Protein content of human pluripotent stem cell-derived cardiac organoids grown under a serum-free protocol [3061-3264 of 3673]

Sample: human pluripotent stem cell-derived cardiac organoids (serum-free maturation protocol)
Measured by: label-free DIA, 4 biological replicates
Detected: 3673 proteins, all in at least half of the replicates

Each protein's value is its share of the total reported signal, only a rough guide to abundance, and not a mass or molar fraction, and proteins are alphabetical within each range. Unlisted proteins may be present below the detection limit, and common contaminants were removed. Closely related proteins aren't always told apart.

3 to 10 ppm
AARSD1 (Alanyl-tRNA editing protein Aarsd1); ABCB10 (ATP-binding cassette sub-family B member 10, mitochondrial); ACOT8 (Acyl-coenzyme A thioesterase 8); ADPRS (ADP-ribosylhydrolase ARH3); ADSS2 (Adenylosuccinate synthetase isozyme 2); ALAD (Delta-aminolevulinic acid dehydratase); ALPK3 (Alpha-protein kinase 3); AMPD2 (AMP deaminase 2); ANKHD1 (Ankyrin repeat and KH domain-containing protein 1); APBB1 (Amyloid beta precursor protein binding family B member 1); ARFGAP2 (ADP-ribosylation factor GTPase-activating protein 2); ARL15 (ADP-ribosylation factor-like protein 15).
ARL6IP4 (ADP-ribosylation factor-like protein 6-interacting protein 4); ARMC8 (Armadillo repeat-containing protein 8); ATM (Serine-protein kinase ATM); ATP6AP2 (Renin receptor); ATP6V1E1 (V-type proton ATPase subunit E 1); ATRN (Attractin); B3GAT3 (Galactosylgalactosylxylosylprotein 3-beta-glucuronosyltransferase 3); BET1 (BET1 homolog); BMP10 (Bone morphogenetic protein 10); BRD3 (Bromodomain-containing protein 3); C12orf57 (Protein C10); CACNA2D2 (Voltage-dependent calcium channel subunit alpha-2/delta-2).
CCDC124 (Coiled-coil domain-containing protein 124); CD2BP2 (CD2 antigen cytoplasmic tail-binding protein 2); CDKAL1 (Threonylcarbamoyladenosine tRNA methylthiotransferase); CGNL1 (Cingulin-like protein 1); CIAO1 (Probable cytosolic iron-sulfur protein assembly protein CIAO1); CIAO2B (Cytosolic iron-sulfur assembly component 2B); CKMT1A (Creatine kinase U-type, mitochondrial); CNNM4 (Metal transporter CNNM4); COIL (Coilin); COL15A1 (Collagen alpha-1(XV) chain); COMMD9 (COMM domain-containing protein 9); CSNK1E (Casein kinase I isoform epsilon).
DAPK3 (Death-associated protein kinase 3); DDX41 (Probable ATP-dependent RNA helicase DDX41); DHODH (Dihydroorotate dehydrogenase (quinone), mitochondrial); DIMT1 (Dimethyladenosine transferase); DIP2B (Disco-interacting protein 2 homolog B); DNMT1 (DNA (cytosine-5)-methyltransferase 1); EHD2 (EH domain-containing protein 2); EIF2B1 (Translation initiation factor eIF2B subunit alpha); ELAC2 (Zinc phosphodiesterase ELAC protein 2); ELAPOR2 (Endosome/lysosome-associated apoptosis and autophagy regulator family member 2); ENDOD1 (Endonuclease domain-containing 1 protein); ENY2 (Transcription and mRNA export factor ENY2).
EPS15 (Epidermal growth factor receptor substrate 15); ERC1 (ELKS/Rab6-interacting/CAST family member 1); ERCC2 (General transcription and DNA repair factor IIH helicase subunit XPD); EXOSC1 (Exosome complex component CSL4); EXOSC7 (Exosome complex component RRP42); EXOSC8 (Exosome complex component RRP43); FAM120A (Constitutive coactivator of PPAR-gamma-like protein 1); FAM210A (Protein FAM210A); FASTKD1 (FAST kinase domain-containing protein 1, mitochondrial); FDX1 (Adrenodoxin, mitochondrial); FMR1 (Fragile X messenger ribonucleoprotein 1); GK (Glycerol kinase).
GMPPA (Mannose-1-phosphate guanylyltransferase regulatory subunit alpha); GNPDA1 (Glucosamine-6-phosphate deaminase 1); GOLGA3 (Golgin subfamily A member 3); GOLGA7 (Golgin subfamily A member 7); GOLPH3 (Golgi phosphoprotein 3); GSK3A (Glycogen synthase kinase-3 alpha); GUK1 (Guanylate kinase); HARS1 (Histidine--tRNA ligase, cytoplasmic); HYCC1 (Hyccin); INPPL1 (Phosphatidylinositol 3,4,5-trisphosphate 5-phosphatase 2); INTS13 (Integrator complex subunit 13); IQGAP2 (Ras GTPase-activating-like protein IQGAP2).
ISG15 (Ubiquitin-like protein ISG15); ITGA11 (Integrin alpha-11); JPH1 (Junctophilin-1); KDM3B (Lysine-specific demethylase 3B); KDSR (3-ketodihydrosphingosine reductase); LANCL2 (LanC-like protein 2); MDC1 (Mediator of DNA damage checkpoint protein 1); MEMO1 (Protein MEMO1); METTL9 (Protein-L-histidine N-pros-methyltransferase); MRPL10 (Large ribosomal subunit protein uL10m); MRPL35 (Large ribosomal subunit protein bL35m); MRPL48 (Large ribosomal subunit protein mL48).
MXRA8 (Matrix remodeling-associated protein 8); MYH14 (Myosin-14); MYO1E (Unconventional myosin-Ie); NAMPT (Nicotinamide phosphoribosyltransferase); NAXD (ATP-dependent (S)-NAD(P)H-hydrate dehydratase); NBAS (NBAS subunit of NRZ tethering complex); NCDN (Neurochondrin); NCK2 (Cytoplasmic protein NCK2); NDUFAF5 (Arginine-hydroxylase NDUFAF5, mitochondrial); NELFA (Negative elongation factor A); NFKB2 (Nuclear factor NF-kappa-B p100 subunit); NHLRC2 (NHL repeat-containing protein 2).
NIF3L1 (NIF3-like protein 1); NIFK (MKI67 FHA domain-interacting nucleolar phosphoprotein); NIPSNAP3B (Protein NipSnap homolog 3B); NMD3 (60S ribosomal export protein NMD3); NOP10 (H/ACA ribonucleoprotein complex subunit 3); NRAP (Nebulin-related-anchoring protein); NRP1 (Neuropilin-1); NT5E (5'-nucleotidase); NUDT6 (Nucleoside diphosphate-linked moiety X motif 6); NUFIP2 (FMR1-interacting protein NUFIP2); ODR4 (Protein odr-4 homolog); OGA (Protein O-GlcNAcase).
OXNAD1 (Oxidoreductase NAD-binding domain-containing protein 1); P3H3 (Prolyl 3-hydroxylase 3); PACSIN3 (Protein kinase C and casein kinase substrate in neurons protein 3); PAPSS1 (Bifunctional 3'-phosphoadenosine 5'-phosphosulfate synthase 1); PAXBP1 (PAX3- and PAX7-binding protein 1); PDLIM4 (PDZ and LIM domain protein 4); PDXK (Pyridoxal kinase); PEA15 (Astrocytic phosphoprotein PEA-15); PFDN1 (Prefoldin subunit 1); PHKB (Phosphorylase b kinase regulatory subunit beta); PI4K2A (Phosphatidylinositol 4-kinase type 2-alpha); PLRG1 (Pleiotropic regulator 1).
PLXNA1 (Plexin-A1); PNPLA4 (Patatin-like phospholipase domain-containing protein 4); POGLUT2 (Protein O-glucosyltransferase 2); PPFIA1 (Liprin-alpha-1); PPIP5K2 (Inositol hexakisphosphate and diphosphoinositol-pentakisphosphate kinase 2); PPM1B (Protein phosphatase 1B); PPP1R10 (Serine/threonine-protein phosphatase 1 regulatory subunit 10); PPP2R5C (Serine/threonine-protein phosphatase 2A 56 kDa regulatory subunit gamma isoform); PPP3R1 (Calcineurin subunit B type 1); PPWD1 (Peptidylprolyl isomerase domain and WD repeat-containing protein 1); PRKAR1B (cAMP-dependent protein kinase type I-beta regulatory subunit); PRORP (Mitochondrial ribonuclease P catalytic subunit).
PROS1 (Vitamin K-dependent protein S); PRPF3 (U4/U6 small nuclear ribonucleoprotein Prp3); PRPF39 (Pre-mRNA-processing factor 39); PSME3IP1 (PSME3-interacting protein); PSPH (Phosphoserine phosphatase); PTGR1 (Prostaglandin reductase 1); PTPRA (Receptor-type tyrosine-protein phosphatase alpha); PTPRD (Receptor-type tyrosine-protein phosphatase delta); PTPRK (Receptor-type tyrosine-protein phosphatase kappa); PTPRS (Receptor-type tyrosine-protein phosphatase S); PXN (Paxillin); Q6ZSR9 (Uncharacterized protein FLJ45252).
RAB3GAP1 (Rab3 GTPase-activating protein catalytic subunit); RABGEF1 (Rab5 GDP/GTP exchange factor); RABGGTA (Geranylgeranyl transferase type-2 subunit alpha); RARS2 (Probable arginine--tRNA ligase, mitochondrial); RNF20 (E3 ubiquitin-protein ligase BRE1A); RP2 (Protein XRP2); RPF2 (Ribosome production factor 2 homolog); RRP1B (Ribosomal RNA processing protein 1 homolog B); RTL8A (Retrotransposon Gag-like protein 8A); SCLY (Selenocysteine lyase); SEC24D (Protein transport protein Sec24D); SETD3 (Actin-histidine N-methyltransferase).
SIPA1L2 (Signal-induced proliferation-associated 1-like protein 2); SLC12A4 (Solute carrier family 12 member 4); SLC12A9 (Solute carrier family 12 member 9); SLC27A1 (Long-chain fatty acid transport protein 1); SLC33A1 (Acetyl-coenzyme A transporter 1); SLC7A1 (High affinity cationic amino acid transporter 1); SMC4 (Structural maintenance of chromosomes protein 4); SMG8 (Nonsense-mediated mRNA decay factor SMG8); SNAPIN (SNARE-associated protein Snapin); SNX12 (Sorting nexin-12); SPAG7 (Sperm-associated antigen 7); SPEG (Striated muscle preferentially expressed protein kinase).
SRPK1 (SRSF protein kinase 1); STAG2 (Cohesin subunit SA-2); STARD10 (START domain-containing protein 10); STK3 (Serine/threonine-protein kinase 3); STOM (Stomatin); STX18 (Syntaxin-18); STX4 (Syntaxin-4); STX8 (Syntaxin-8); SUMF2 (Inactive C-alpha-formylglycine-generating enzyme 2); SYNE2 (Nesprin-2); TBC1D9B (TBC1 domain family member 9B); TEFM (Transcription elongation factor, mitochondrial).
TFCP2 (Alpha-globin transcription factor CP2); TFPI (Tissue factor pathway inhibitor); THNSL1 (Threonine synthase-like 1); THUMPD1 (THUMP domain-containing protein 1); TMEM223 (Transmembrane protein 223); TOP2A (DNA topoisomerase 2-alpha); TOR1A (Torsin-1A); TP53RK (EKC/KEOPS complex subunit TP53RK); TUBGCP2 (Gamma-tubulin complex component 2); TUBGCP3 (Gamma-tubulin complex component 3); TXNRD1 (Thioredoxin reductase 1, cytoplasmic); VPS16 (Vacuolar protein sorting-associated protein 16 homolog).
VPS18 (Vacuolar protein sorting-associated protein 18 homolog); VPS26B (Vacuolar protein sorting-associated protein 26B); VPS53 (Vacuolar protein sorting-associated protein 53 homolog); WASF2 (Actin-binding protein WASF2); WBP11 (WW domain-binding protein 11); WNT11 (Protein Wnt-11); YAP1 (Transcriptional coactivator YAP1); YIPF4 (Protein YIPF4); YIPF5 (Protein YIPF5); ZC3H14 (Zinc finger CCCH domain-containing protein 14); ZMYND8 (MYND-type zinc finger-containing chromatin reader ZMYND8); ZNF638 (Zinc finger protein 638).